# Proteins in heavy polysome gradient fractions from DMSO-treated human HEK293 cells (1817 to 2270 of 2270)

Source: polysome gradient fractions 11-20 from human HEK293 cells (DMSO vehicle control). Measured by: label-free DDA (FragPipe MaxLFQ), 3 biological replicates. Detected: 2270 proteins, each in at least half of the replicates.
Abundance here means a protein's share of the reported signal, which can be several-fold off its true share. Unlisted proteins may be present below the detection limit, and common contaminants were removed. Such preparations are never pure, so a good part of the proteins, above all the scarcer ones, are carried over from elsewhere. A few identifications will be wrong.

* C6orf120 UPF0669 protein C6orf120 — 13 ppm
* APTX Aprataxin — 13 ppm
* ATAD2B ATPase family AAA domain-containing protein 2B — 13 ppm
* COL18A1 Collagen alpha-1(XVIII) chain — 13 ppm
* NDUFA6 NADH dehydrogenase [ubiquinone] 1 alpha subcomplex subunit 6 — 13 ppm
* KIF23 Kinesin-like protein KIF23 — 13 ppm
* C2CD5 C2 domain-containing protein 5 — 13 ppm
* STK3 Serine/threonine-protein kinase 3 — 13 ppm
* WRAP53 Telomerase Cajal body protein 1 — 13 ppm
* MYO6 Unconventional myosin-VI — 12 ppm
* TSFM Elongation factor Ts, mitochondrial — 12 ppm
* TUFM Elongation factor Tu, mitochondrial — 12 ppm
* CPSF6 Cleavage and polyadenylation specificity factor subunit 6 — 12 ppm
* HNRNPH3 Heterogeneous nuclear ribonucleoprotein H3 — 12 ppm
* ABCF3 ATP-binding cassette sub-family F member 3 — 12 ppm
* XPO6 Exportin-6 — 12 ppm
* EVI5 Ecotropic viral integration site 5 protein homolog — 12 ppm
* CAND2 Cullin-associated NEDD8-dissociated protein 2 — 12 ppm
* CPVL Probable serine carboxypeptidase CPVL — 12 ppm
* PAXBP1 PAX3- and PAX7-binding protein 1 — 12 ppm
* ASH2L Set1/Ash2 histone methyltransferase complex subunit ASH2 — 12 ppm
* SEC13 Protein SEC13 homolog — 12 ppm
* VPS8 Vacuolar protein sorting-associated protein 8 homolog — 12 ppm
* THOC2 THO complex subunit 2 — 12 ppm
* DTNB Dystrobrevin beta — 12 ppm
* GCFC2 Intron Large complex component GCFC2 — 12 ppm
* RHBDD1 Rhomboid-related protein 4 — 12 ppm
* TUBGCP4 Gamma-tubulin complex component 4 — 12 ppm
* CTNNB1 Catenin beta-1 — 12 ppm
* HDAC1 Histone deacetylase 1 — 12 ppm
* TANC1 Protein TANC1 — 12 ppm
* DDX46 Probable ATP-dependent RNA helicase DDX46 — 12 ppm
* EMC1 ER membrane protein complex subunit 1 — 12 ppm
* NLRX1 NLR family member X1 — 12 ppm
* PSMD7 26S proteasome non-ATPase regulatory subunit 7 — 12 ppm
* CCNB1 G2/mitotic-specific cyclin-B1 — 12 ppm
* CDC16 Cell division cycle protein 16 homolog — 12 ppm
* RPRD1B Regulation of nuclear pre-mRNA domain-containing protein 1B — 12 ppm
* PRKAA2 5'-AMP-activated protein kinase catalytic subunit alpha-2 — 12 ppm
* MCAT Malonyl-CoA-acyl carrier protein transacylase, mitochondrial — 12 ppm
* INVS Inversin — 12 ppm
* DUSP9 Dual specificity protein phosphatase 9 — 12 ppm
* MRPS21 Small ribosomal subunit protein bS21m — 12 ppm
* NPM3 Nucleoplasmin-3 — 12 ppm
* INTS8 Integrator complex subunit 8 — 12 ppm
* SND1 Staphylococcal nuclease domain-containing protein 1 — 12 ppm
* CSNK2A2 Casein kinase II subunit alpha' — 12 ppm
* OAT Ornithine aminotransferase, mitochondrial — 12 ppm
* GRSF1 G-rich sequence factor 1 — 12 ppm
* PCSK6 Proprotein convertase subtilisin/kexin type 6 — 12 ppm
* ALDH5A1 Succinate-semialdehyde dehydrogenase, mitochondrial — 11 ppm
* NVL Nuclear valosin-containing protein-like — 11 ppm
* ZNF107 Zinc finger protein 107 — 11 ppm
* PTPN14 Tyrosine-protein phosphatase non-receptor type 14 — 11 ppm
* XPO4 Exportin-4 — 11 ppm
* ZMYM2 Zinc finger MYM-type protein 2 — 11 ppm
* MAPK7 Mitogen-activated protein kinase 7 — 11 ppm
* PTDSS2 Phosphatidylserine synthase 2 — 11 ppm
* RAB2A Ras-related protein Rab-2A — 11 ppm
* ATP1B3 Sodium/potassium-transporting ATPase subunit beta-3 — 11 ppm
* GPR89A Golgi pH regulator A — 11 ppm
* EPB41L4B Band 4.1-like protein 4B — 11 ppm
* POLR3E DNA-directed RNA polymerase III subunit RPC5 — 11 ppm
* LMBRD2 G-protein coupled receptor-associated protein LMBRD2 — 11 ppm
* COPS8 COP9 signalosome complex subunit 8 — 11 ppm
* FAM111B Serine protease FAM111B — 11 ppm
* WDR19 WD repeat-containing protein 19 — 11 ppm
* RBX1 E3 ubiquitin-protein ligase RBX1 — 11 ppm
* CEP131 Centrosomal protein of 131 kDa — 11 ppm
* NDUFA5 NADH dehydrogenase [ubiquinone] 1 alpha subcomplex subunit 5 — 11 ppm
* NOMO3 BOS complex subunit NOMO3 — 11 ppm
* CCNB2 G2/mitotic-specific cyclin-B2 — 11 ppm
* CAP1 Adenylyl cyclase-associated protein 1 — 11 ppm
* TTI2 TELO2-interacting protein 2 — 11 ppm
* PPP6R3 Serine/threonine-protein phosphatase 6 regulatory subunit 3 — 11 ppm
* SEMG1 Semenogelin-1 — 11 ppm
* USP54 Ubiquitin carboxyl-terminal hydrolase 54 — 11 ppm
* RCC2 Protein RCC2 — 11 ppm
* NELFB Negative elongation factor B — 11 ppm
* RAPGEF6 Rap guanine nucleotide exchange factor 6 — 11 ppm
* TSSC4 U5 small nuclear ribonucleoprotein TSSC4 — 11 ppm
* SBNO1 Protein strawberry notch homolog 1 — 11 ppm
* HMGB1 High mobility group protein B1 — 11 ppm
* USP10 Ubiquitin carboxyl-terminal hydrolase 10 — 11 ppm
* ORMDL3 ORM1-like protein 3 — 11 ppm
* SDCBP Syntenin-1 — 11 ppm
* STT3A Dolichyl-diphosphooligosaccharide--protein glycosyltransferase subunit STT3A — 11 ppm
* MBD2 Methyl-CpG-binding domain protein 2 — 11 ppm
* NYNRIN Protein NYNRIN — 11 ppm
* IPO11 Importin-11 — 11 ppm
* IFT140 Intraflagellar transport protein 140 homolog — 11 ppm
* ILK Scaffold protein ILK — 10 ppm
* ZCCHC8 Zinc finger CCHC domain-containing protein 8 — 10 ppm
* FCF1 rRNA-processing protein FCF1 homolog — 10 ppm
* ABI2 Abl interactor 2 — 10 ppm
* DTX3L E3 ubiquitin-protein ligase DTX3L — 10 ppm
* UPF2 Regulator of nonsense transcripts 2 — 10 ppm
* FIGNL1 Fidgetin-like protein 1 — 10 ppm
* IDH2 Isocitrate dehydrogenase [NADP], mitochondrial — 10 ppm
* TOPBP1 DNA topoisomerase 2-binding protein 1 — 10 ppm
* HECTD3 E3 ubiquitin-protein ligase HECTD3 — 10 ppm
* WDR35 WD repeat-containing protein 35 — 10 ppm
* HELZ Probable helicase with zinc finger domain — 10 ppm
* SNX33 Sorting nexin-33 — 10 ppm
* CDCA2 Cell division cycle-associated protein 2 — 10 ppm
* ZC3H18 Zinc finger CCCH domain-containing protein 18 — 10 ppm
* PRP4K Serine/threonine-protein kinase PRP4 homolog — 10 ppm
* PSMA1 Proteasome subunit alpha type-1 — 10 ppm
* ERCC3 General transcription and DNA repair factor IIH helicase/translocase subunit XPB — 10 ppm
* DNMT1 DNA (cytosine-5)-methyltransferase 1 — 10 ppm
* VPS72 Vacuolar protein sorting-associated protein 72 homolog — 10 ppm
* AFG3L2 Mitochondrial inner membrane m-AAA protease component AFG3L2 — 10 ppm
* CIRBP Cold-inducible RNA-binding protein — 10 ppm
* TARS2 Threonine--tRNA ligase, mitochondrial — 10 ppm
* MEN1 Menin — 10 ppm
* SENP1 Sentrin-specific protease 1 — 10 ppm
* NME2 Nucleoside diphosphate kinase B — 10 ppm
* MSH2 DNA mismatch repair protein Msh2 — 10 ppm
* METTL15 12S rRNA N(4)-cytidine methyltransferase METTL15 — 10 ppm
* HSDL1 Inactive hydroxysteroid dehydrogenase-like protein 1 — 10 ppm
* ANKHD1 Ankyrin repeat and KH domain-containing protein 1 — 10 ppm
* ETFA Electron transfer flavoprotein subunit alpha, mitochondrial — 9.9 ppm
* ZNF354A Zinc finger protein 354A — 9.9 ppm
* ABCE1 ATP-binding cassette sub-family E member 1 — 9.9 ppm
* DEPDC1 DEP domain-containing protein 1A — 9.8 ppm
* ZNG1F Zinc-regulated GTPase metalloprotein activator 1F — 9.8 ppm
* TASOR Protein TASOR — 9.8 ppm
* RAB5C Ras-related protein Rab-5C — 9.8 ppm
* ZNF845 Zinc finger protein 845 — 9.7 ppm
* SGO2 Shugoshin 2 — 9.7 ppm
* FBXO45 F-box/SPRY domain-containing protein 1 — 9.7 ppm
* SMAD2 Mothers against decapentaplegic homolog 2 — 9.7 ppm
* KSR1 Kinase suppressor of Ras 1 — 9.7 ppm
* RCC1L RCC1-like G exchanging factor-like protein — 9.7 ppm
* RINT1 RAD50-interacting protein 1 — 9.7 ppm
* MYH14 Myosin-14 — 9.6 ppm
* NBN Nibrin — 9.6 ppm
* SUPT7L STAGA complex 65 subunit gamma — 9.6 ppm
* EVI5L EVI5-like protein — 9.6 ppm
* NSUN6 tRNA (cytosine(72)-C(5))-methyltransferase NSUN6 — 9.5 ppm
* DHX16 Pre-mRNA-splicing factor ATP-dependent RNA helicase DHX16 — 9.5 ppm
* MAIP1 m-AAA protease-interacting protein 1, mitochondrial — 9.5 ppm
* NUP35 Nucleoporin NUP35 — 9.5 ppm
* DNAJC13 DnaJ homolog subfamily C member 13 — 9.5 ppm
* MSI1 RNA-binding protein Musashi homolog 1 — 9.4 ppm
* ITM2C Integral membrane protein 2C — 9.4 ppm
* KPNA1 Importin subunit alpha-5 — 9.4 ppm
* POLD2 DNA polymerase delta subunit 2 — 9.4 ppm
* PGRMC2 Membrane-associated progesterone receptor component 2 — 9.4 ppm
* SMU1 WD40 repeat-containing protein SMU1 — 9.4 ppm
* ZFP62 Zinc finger protein 62 homolog — 9.4 ppm
* KPNA3 Importin subunit alpha-4 — 9.4 ppm
* THOC3 THO complex subunit 3 — 9.4 ppm
* NR2F2 COUP transcription factor 2 — 9.4 ppm
* ESCO2 N-acetyltransferase ESCO2 — 9.4 ppm
* MCMBP Mini-chromosome maintenance complex-binding protein — 9.3 ppm
* SNX14 Sorting nexin-14 — 9.3 ppm
* NOA1 Nitric oxide-associated protein 1 — 9.3 ppm
* ZNF121 Zinc finger protein 121 — 9.2 ppm
* TRMT112 Multifunctional methyltransferase subunit TRM112-like protein — 9.1 ppm
* VAT1 Synaptic vesicle membrane protein VAT-1 homolog — 9.1 ppm
* RUSC1 AP-4 complex accessory subunit RUSC1 — 9.1 ppm
* IST1 IST1 homolog — 9 ppm
* BRAT1 Integrator complex assembly factor BRAT1 — 9 ppm
* PSMA2 Proteasome subunit alpha type-2 — 9 ppm
* PARD3 Partitioning defective 3 homolog — 9 ppm
* UCKL1 Uridine-cytidine kinase-like 1 — 9 ppm
* ORC2 Origin recognition complex subunit 2 — 9 ppm
* SMG1 Serine/threonine-protein kinase SMG1 — 9 ppm
* APOBEC3F DNA dC->dU-editing enzyme APOBEC-3F — 9 ppm
* KDM5A Lysine-specific demethylase 5A — 8.9 ppm
* DOCK1 Dedicator of cytokinesis protein 1 — 8.9 ppm
* AHNAK Neuroblast differentiation-associated protein AHNAK — 8.9 ppm
* COL2A1 Collagen alpha-1(II) chain — 8.9 ppm
* SLC25A19 Mitochondrial thiamine pyrophosphate carrier — 8.9 ppm
* ECHS1 Enoyl-CoA hydratase, mitochondrial — 8.9 ppm
* RCC1 Regulator of chromosome condensation — 8.9 ppm
* ALG2 Alpha-1,3/1,6-mannosyltransferase ALG2 — 8.9 ppm
* GFPT1 Glutamine--fructose-6-phosphate aminotransferase [isomerizing] 1 — 8.8 ppm
* RAD54B DNA repair and recombination protein RAD54B — 8.8 ppm
* THADA tRNA (32-2'-O)-methyltransferase regulator THADA — 8.8 ppm
* CHD9 Chromodomain-helicase-DNA-binding protein 9 — 8.8 ppm
* PSMB5 Proteasome subunit beta type-5 — 8.7 ppm
* PRKAG1 5'-AMP-activated protein kinase subunit gamma-1 — 8.7 ppm
* PIGT GPI-anchor transamidase component PIGT — 8.7 ppm
* CDC42EP1 Cdc42 effector protein 1 — 8.6 ppm
* GTF2H3 General transcription factor IIH subunit 3 — 8.6 ppm
* THOC1 THO complex subunit 1 — 8.6 ppm
* GDI2 Rab GDP dissociation inhibitor beta — 8.6 ppm
* WRN Bifunctional 3'-5' exonuclease/ATP-dependent helicase WRN — 8.5 ppm
* ZNF317 Zinc finger protein 317 — 8.5 ppm
* MZT2B Mitotic-spindle organizing protein 2B — 8.5 ppm
* HELZ2 3'-5' exoribonuclease HELZ2 — 8.5 ppm
* LETMD1 LETM1 domain-containing protein 1 — 8.4 ppm
* RAI1 Retinoic acid-induced protein 1 — 8.4 ppm
* ETFB Electron transfer flavoprotein subunit beta — 8.3 ppm
* HSD17B4 Peroxisomal multifunctional enzyme type 2 — 8.3 ppm
* MTCL2 Microtubule cross-linking factor 2 — 8.3 ppm
* DDX51 ATP-dependent RNA helicase DDX51 — 8.3 ppm
* HSPA2 Heat shock-related 70 kDa protein 2 — 8.3 ppm
* NUS1 Dehydrodolichyl diphosphate synthase complex subunit NUS1 — 8.2 ppm
* CHLSN Protein cholesin — 8.2 ppm
* ALDH3A2 Aldehyde dehydrogenase family 3 member A2 — 8.1 ppm
* EXOSC10 Exosome complex component 10 — 8.1 ppm
* ARMC5 Armadillo repeat-containing protein 5 — 8.1 ppm
* BUB1B Mitotic checkpoint serine/threonine-protein kinase BUB1 beta — 8.1 ppm
* DARS2 Aspartate--tRNA ligase, mitochondrial — 8 ppm
* PLXNB2 Plexin-B2 — 8 ppm
* TTC13 Tetratricopeptide repeat protein 13 — 8 ppm
* MAT2A S-adenosylmethionine synthase isoform type-2 — 8 ppm
* ECT2 Protein ECT2 — 8 ppm
* KLF3 Krueppel-like factor 3 — 7.9 ppm
* RAD54L DNA repair and recombination protein RAD54-like — 7.9 ppm
* NPHP3 Nephrocystin-3 — 7.9 ppm
* RAD23B UV excision repair protein RAD23 homolog B — 7.9 ppm
* DEGS1 Sphingolipid delta(4)-desaturase DES1 — 7.8 ppm
* PPIL2 RING-type E3 ubiquitin-protein ligase PPIL2 — 7.8 ppm
* BSG Basigin — 7.7 ppm
* INF2 Inverted formin-2 — 7.7 ppm
* TAP1 Antigen peptide transporter 1 — 7.7 ppm
* GOT2 Aspartate aminotransferase, mitochondrial — 7.7 ppm
* OSBPL6 Oxysterol-binding protein-related protein 6 — 7.6 ppm
* KIF1B Kinesin-like protein KIF1B — 7.6 ppm
* SUPV3L1 ATP-dependent RNA helicase SUPV3L1, mitochondrial — 7.6 ppm
* RAD17 Cell cycle checkpoint protein RAD17 — 7.6 ppm
* YY1 Transcriptional repressor protein YY1 — 7.6 ppm
* FAM8A1 Protein FAM8A1 — 7.6 ppm
* DLGAP5 Disks large-associated protein 5 — 7.5 ppm
* RPF1 Ribosome production factor 1 — 7.5 ppm
* POLR2C DNA-directed RNA polymerase II subunit RPB3 — 7.5 ppm
* TMT1A Thiol S-methyltransferase TMT1A — 7.5 ppm
* API5 Apoptosis inhibitor 5 — 7.5 ppm
* TFB2M Dimethyladenosine transferase 2, mitochondrial — 7.4 ppm
* LEO1 RNA polymerase-associated protein LEO1 — 7.4 ppm
* STAG2 Cohesin subunit SA-2 — 7.4 ppm
* VPS54 Vacuolar protein sorting-associated protein 54 — 7.4 ppm
* ATRIP ATR-interacting protein — 7.4 ppm
* PRCC Proline-rich protein PRCC — 7.4 ppm
* SNX17 Sorting nexin-17 — 7.3 ppm
* SH3GL1 Endophilin-A2 — 7.3 ppm
* TRUB2 Pseudouridylate synthase TRUB2, mitochondrial — 7.3 ppm
* WDR36 WD repeat-containing protein 36 — 7.3 ppm
* RBM41 RNA-binding protein 41 — 7.3 ppm
* PPIH Peptidyl-prolyl cis-trans isomerase H — 7.3 ppm
* NRP1 Neuropilin-1 — 7.2 ppm
* SNX6 Sorting nexin-6 — 7.2 ppm
* PEBP1 Phosphatidylethanolamine-binding protein 1 — 7.2 ppm
* PIGG GPI ethanolamine phosphate transferase 2, catalytic subunit — 7.2 ppm
* WNK1 Serine/threonine-protein kinase WNK1 — 7.2 ppm
* CAMLG Guided entry of tail-anchored proteins factor CAMLG — 7.1 ppm
* VAMP3 Vesicle-associated membrane protein 3 — 7.1 ppm
* MPV17L2 Mpv17-like protein 2 — 7.1 ppm
* ZNF451 E3 SUMO-protein ligase ZNF451 — 7.1 ppm
* MACROH2A1 Core histone macro-H2A.1 — 7.1 ppm
* CPSF7 Cleavage and polyadenylation specificity factor subunit 7 — 7.1 ppm
* DRG1 Developmentally-regulated GTP-binding protein 1 — 7.1 ppm
* GZF1 GDNF-inducible zinc finger protein 1 — 6.9 ppm
* MACF1 Microtubule-actin cross-linking factor 1, isoforms 1/2/3/4/5 — 6.9 ppm
* TNPO3 Transportin-3 — 6.9 ppm
* SRM Spermidine synthase — 6.8 ppm
* GK Glycerol kinase — 6.8 ppm
* PEX10 Peroxisome biogenesis factor 10 — 6.8 ppm
* NPEPPS Puromycin-sensitive aminopeptidase — 6.8 ppm
* DHX36 ATP-dependent DNA/RNA helicase DHX36 — 6.8 ppm
* GPSM1 G-protein-signaling modulator 1 — 6.8 ppm
* ZC3H14 Zinc finger CCCH domain-containing protein 14 — 6.7 ppm
* PUM2 Pumilio homolog 2 — 6.7 ppm
* CIAO2B Cytosolic iron-sulfur assembly component 2B — 6.7 ppm
* TCERG1 Transcription elongation regulator 1 — 6.7 ppm
* WDR59 GATOR2 complex protein WDR59 — 6.7 ppm
* PNPT1 Polyribonucleotide nucleotidyltransferase 1, mitochondrial — 6.6 ppm
* KIFC1 Kinesin-like protein KIFC1 — 6.6 ppm
* DPYSL3 Dihydropyrimidinase-related protein 3 — 6.6 ppm
* UTP18 U3 small nucleolar RNA-associated protein 18 homolog — 6.6 ppm
* EIF5 Eukaryotic translation initiation factor 5 — 6.6 ppm
* UFD1 Ubiquitin recognition factor in ER-associated degradation protein 1 — 6.6 ppm
* SOAT1 Sterol O-acyltransferase 1 — 6.6 ppm
* ZNF574 Zinc finger protein 574 — 6.5 ppm
* AP3M2 AP-3 complex subunit mu-2 — 6.5 ppm
* INTS14 Integrator complex subunit 14 — 6.5 ppm
* SLC25A12 Electrogenic aspartate/glutamate antiporter SLC25A12, mitochondrial — 6.4 ppm
* PTPN12 Tyrosine-protein phosphatase non-receptor type 12 — 6.4 ppm
* SNX25 Sorting nexin-25 — 6.4 ppm
* ST13 Hsc70-interacting protein — 6.4 ppm
* THAP4 Peroxynitrite isomerase THAP4 — 6.4 ppm
* IPO9 Importin-9 — 6.4 ppm
* KCTD12 BTB/POZ domain-containing protein KCTD12 — 6.3 ppm
* DNM2 Dynamin-2 — 6.3 ppm
* CAAP1 Caspase activity and apoptosis inhibitor 1 — 6.3 ppm
* FASTKD3 FAST kinase domain-containing protein 3, mitochondrial — 6.3 ppm
* PLOD2 Procollagen-lysine,2-oxoglutarate 5-dioxygenase 2 — 6.2 ppm
* FOXC1 Forkhead box protein C1 — 6.2 ppm
* DNAJC16 DnaJ homolog subfamily C member 16 — 6.2 ppm
* TFB1M Dimethyladenosine transferase 1, mitochondrial — 6.1 ppm
* FKBP8 Peptidyl-prolyl cis-trans isomerase FKBP8 — 6.1 ppm
* PTPMT1 Phosphatidylglycerophosphatase and protein-tyrosine phosphatase 1 — 6.1 ppm
* SEH1L Nucleoporin SEH1 — 6 ppm
* NDUFB11 NADH dehydrogenase [ubiquinone] 1 beta subcomplex subunit 11, mitochondrial — 6 ppm
* MRPS26 Small ribosomal subunit protein mS26 — 6 ppm
* SIPA1L1 Signal-induced proliferation-associated 1-like protein 1 — 5.9 ppm
* CEP72 Centrosomal protein of 72 kDa — 5.9 ppm
* DHCR7 7-dehydrocholesterol reductase — 5.9 ppm
* MARCKSL1 MARCKS-related protein — 5.8 ppm
* RGPD8 RANBP2-like and GRIP domain-containing protein 8 — 5.8 ppm
* COX4I1 Cytochrome c oxidase subunit 4 isoform 1, mitochondrial — 5.8 ppm
* ARHGAP28 Rho GTPase-activating protein 28 — 5.8 ppm
* ZFX Zinc finger X-chromosomal protein — 5.8 ppm
* CACYBP Calcyclin-binding protein — 5.8 ppm
* TUT4 Terminal uridylyltransferase 4 — 5.8 ppm
* ZMYM1 Zinc finger MYM-type protein 1 — 5.7 ppm
* EEF1A2 Elongation factor 1-alpha 2 — 5.7 ppm
* PEX3 Peroxisomal biogenesis factor 3 — 5.7 ppm
* KRIT1 Krev interaction trapped protein 1 — 5.6 ppm
* PHC1 Polyhomeotic-like protein 1 — 5.6 ppm
* BRD9 Bromodomain-containing protein 9 — 5.6 ppm
* NR3C1 Glucocorticoid receptor — 5.6 ppm
* NGLY1 Peptide-N(4)-(N-acetyl-beta-glucosaminyl)asparagine amidase — 5.6 ppm
* CLIC1 Chloride intracellular channel protein 1 — 5.6 ppm
* EED Polycomb protein EED — 5.6 ppm
* HNRNPLL Heterogeneous nuclear ribonucleoprotein L-like — 5.5 ppm
* RAD51C DNA repair protein RAD51 homolog 3 — 5.5 ppm
* TANGO6 Transport and Golgi organization protein 6 homolog — 5.5 ppm
* APLP2 Amyloid beta precursor like protein 2 — 5.5 ppm
* SCAF4 SR-related and CTD-associated factor 4 — 5.5 ppm
* FPGS Folylpolyglutamate synthase, mitochondrial — 5.4 ppm
* UTP3 Something about silencing protein 10 — 5.4 ppm
* TOP3A DNA topoisomerase 3-alpha — 5.4 ppm
* ARMC6 Armadillo repeat-containing protein 6 — 5.4 ppm
* IMPDH2 Inosine-5'-monophosphate dehydrogenase 2 — 5.4 ppm
* GTPBP1 GTP-binding protein 1 — 5.3 ppm
* CLUH Clustered mitochondria protein homolog — 5.3 ppm
* DNAJA4 DnaJ homolog subfamily A member 4 — 5.3 ppm
* LSM14B Protein LSM14 homolog B — 5.3 ppm
* SART1 U4/U6.U5 tri-snRNP-associated protein 1 — 5.3 ppm
* PPIB Peptidyl-prolyl cis-trans isomerase B — 5.2 ppm
* MAP2K2 Dual specificity mitogen-activated protein kinase kinase 2 — 5.2 ppm
* MRPL32 Large ribosomal subunit protein bL32m — 5.2 ppm
* PDHA1 Pyruvate dehydrogenase E1 component subunit alpha, somatic form, mitochondrial — 5.2 ppm
* BTBD1 BTB/POZ domain-containing protein 1 — 5.2 ppm
* KIFBP KIF-binding protein — 5.2 ppm
* AKT1 RAC-alpha serine/threonine-protein kinase — 5.2 ppm
* NSFL1C NSFL1 cofactor p47 — 5.1 ppm
* MIB2 E3 ubiquitin-protein ligase MIB2 — 5.1 ppm
* PTGR3 Prostaglandin reductase 3 — 5.1 ppm
* GARS1 Glycine--tRNA ligase — 5.1 ppm
* ANXA6 Annexin A6 — 5.1 ppm
* BMI1 Polycomb complex protein BMI-1 — 5 ppm
* ATP6V1C1 V-type proton ATPase subunit C 1 — 5 ppm
* STK39 STE20/SPS1-related proline-alanine-rich protein kinase — 5 ppm
* SETD1A Histone-lysine N-methyltransferase SETD1A — 5 ppm
* CENPF Centromere protein F — 5 ppm
* TBC1D31 TBC1 domain family member 31 — 4.9 ppm
* PPP4R2 Serine/threonine-protein phosphatase 4 regulatory subunit 2 — 4.9 ppm
* EMC7 Endoplasmic reticulum membrane protein complex subunit 7 — 4.9 ppm
* ACBD3 Golgi resident protein GCP60 — 4.8 ppm
* MAVS Mitochondrial antiviral-signaling protein — 4.8 ppm
* OSBPL11 Oxysterol-binding protein-related protein 11 — 4.8 ppm
* SCD Stearoyl-CoA desaturase — 4.8 ppm
* SEPTIN9 Septin-9 — 4.8 ppm
* HDGF Hepatoma-derived growth factor — 4.6 ppm
* NME7 Nucleoside diphosphate kinase homolog 7 — 4.6 ppm
* TMCO1 Calcium load-activated calcium channel — 4.6 ppm
* OBI1 ORC ubiquitin ligase 1 — 4.6 ppm
* ZNF865 Zinc finger protein 865 — 4.6 ppm
* TBK1 Serine/threonine-protein kinase TBK1 — 4.6 ppm
* PARP2 Poly [ADP-ribose] polymerase 2 — 4.5 ppm
* KDM1A Lysine-specific histone demethylase 1A — 4.5 ppm
* SBF1 Myotubularin-related protein 5 — 4.5 ppm
* ITGB1 Integrin beta-1 — 4.4 ppm
* PDE4DIP Myomegalin — 4.4 ppm
* TUBA1A Tubulin alpha-1A chain — 4.4 ppm
* PDE12 2',5'-phosphodiesterase 12 — 4.4 ppm
* IRF2BP2 Interferon regulatory factor 2-binding protein 2 — 4.4 ppm
* FAM193A Protein FAM193A — 4.3 ppm
* NDUFA2 NADH dehydrogenase [ubiquinone] 1 alpha subcomplex subunit 2 — 4.3 ppm
* LAMA5 Laminin subunit alpha-5 — 4.3 ppm
* TAMM41 Phosphatidate cytidylyltransferase, mitochondrial — 4.3 ppm
* GALNT1 Polypeptide N-acetylgalactosaminyltransferase 1 — 4.3 ppm
* APBB1 Amyloid beta precursor protein binding family B member 1 — 4.3 ppm
* TTC12 Tetratricopeptide repeat protein 12 — 4.3 ppm
* TNPO1 Transportin-1 — 4.3 ppm
* SH3D19 SH3 domain-containing protein 19 — 4.3 ppm
* UPRT Uracil phosphoribosyltransferase homolog — 4.2 ppm
* CSNK1G2 Casein kinase I isoform gamma-2 — 4.2 ppm
* PLEC Plectin — 4.2 ppm
* NFRKB Nuclear factor related to kappa-B-binding protein — 4.1 ppm
* SGPL1 Sphingosine-1-phosphate lyase 1 — 4.1 ppm
* AKAP9 A-kinase anchor protein 9 — 4 ppm
* EPB41L3 Band 4.1-like protein 3 — 3.9 ppm
* DBNL Drebrin-like protein — 3.9 ppm
* RDH11 Retinol dehydrogenase 11 — 3.9 ppm
* ETV3 ETS translocation variant 3 — 3.8 ppm
* MED1 Mediator of RNA polymerase II transcription subunit 1 — 3.8 ppm
* PHF3 PHD finger protein 3 — 3.8 ppm
* ATP6V0A2 V-type proton ATPase 116 kDa subunit a 2 — 3.8 ppm
* HSPA4L Heat shock 70 kDa protein 4L — 3.8 ppm
* FDFT1 Squalene synthase — 3.8 ppm
* GLS Glutaminase kidney isoform, mitochondrial — 3.7 ppm
* SPAST Spastin — 3.7 ppm
* TAF3 Transcription initiation factor TFIID subunit 3 — 3.6 ppm
* ZPR1 Zinc finger protein ZPR1 — 3.6 ppm
* CPD Carboxypeptidase D — 3.6 ppm
* WDR3 WD repeat-containing protein 3 — 3.6 ppm
* MPHOSPH10 U3 small nucleolar ribonucleoprotein protein MPP10 — 3.6 ppm
* LARP1B La-related protein 1B — 3.6 ppm
* TRIM33 E3 ubiquitin-protein ligase TRIM33 — 3.5 ppm
* RTTN Rotatin — 3.5 ppm
* TMUB1 Transmembrane and ubiquitin-like domain-containing protein 1 — 3.5 ppm
* CDK13 Cyclin-dependent kinase 13 — 3.5 ppm
* TMED10 Transmembrane emp24 domain-containing protein 10 — 3.5 ppm
* KIF2A Kinesin-like protein KIF2A — 3.5 ppm
* ATXN7 Ataxin-7 — 3.4 ppm
* ZNF672 Zinc finger protein 672 — 3.4 ppm
* RAC1 Ras-related C3 botulinum toxin substrate 1 — 3.4 ppm
* CISD1 CDGSH iron-sulfur domain-containing protein 1 — 3.4 ppm
* MRPS10 Small ribosomal subunit protein uS10m — 3.3 ppm
* HYOU1 Hypoxia up-regulated protein 1 — 3.3 ppm
* CBX8 Chromobox protein homolog 8 — 3.3 ppm
* ACAA1 3-ketoacyl-CoA thiolase, peroxisomal — 3.3 ppm
* PDCD2 Programmed cell death protein 2 — 3.2 ppm
* USP39 Ubiquitin carboxyl-terminal hydrolase 39 — 3.2 ppm
* SCYL2 SCY1-like protein 2 — 3.1 ppm
* egfp +1 Frameshifted Enhanced green fluorescent protein — 3.1 ppm
* ITPA Inosine triphosphate pyrophosphatase — 3.1 ppm
* IFRD2 Interferon-related developmental regulator 2 — 3.1 ppm
* ATP5MG ATP synthase F(0) complex subunit g, mitochondrial — 3.1 ppm
* JARID2 Protein Jumonji — 3 ppm
* LAMB1 Laminin subunit beta-1 — 3 ppm
* SEC31A Protein transport protein Sec31A — 3 ppm
* UBE3D E3 ubiquitin-protein ligase E3D — 3 ppm
* FRA10AC1 Protein FRA10AC1 — 2.9 ppm
* BCL7A B-cell CLL/lymphoma 7 protein family member A — 2.9 ppm
* MAST3 Microtubule-associated serine/threonine-protein kinase 3 — 2.8 ppm
* WRNIP1 ATPase WRNIP1 — 2.7 ppm
* TXNRD2 Thioredoxin reductase 2, mitochondrial — 2.7 ppm
* RRP1 Ribosomal RNA processing protein 1 homolog A — 2.6 ppm
* CNBP CCHC-type zinc finger nucleic acid binding protein — 2.6 ppm
* ZNF703 Zinc finger protein 703 — 2.6 ppm
* PSMB7 Proteasome subunit beta type-7 — 2.6 ppm
* RHOBTB3 Rho-related BTB domain-containing protein 3 — 2.6 ppm
* PRR5 Proline-rich protein 5 — 2.5 ppm
* DSCC1 Sister chromatid cohesion protein DCC1 — 2.4 ppm
* CCAR1 Cell division cycle and apoptosis regulator protein 1 — 2.3 ppm
* SKA3 Spindle and kinetochore-associated protein 3 — 2.3 ppm
* CDC42BPA Serine/threonine-protein kinase MRCK alpha — 2.2 ppm
* AP5Z1 AP-5 complex subunit zeta-1 — 2 ppm
* INTS4 Integrator complex subunit 4 — 2 ppm
* UXS1 UDP-glucuronic acid decarboxylase 1 — 1.9 ppm
* DFFA DNA fragmentation factor subunit alpha — 1.8 ppm
* RTCA RNA 3'-terminal phosphate cyclase — 1.6 ppm
* HECTD1 E3 ubiquitin-protein ligase HECTD1 — 1.5 ppm
* DYNC2I1 Cytoplasmic dynein 2 intermediate chain 1 — 1.5 ppm
* COPZ1 Coatomer subunit zeta-1 — 1.3 ppm
* HSPA6 Heat shock 70 kDa protein 6 — 0.93 ppm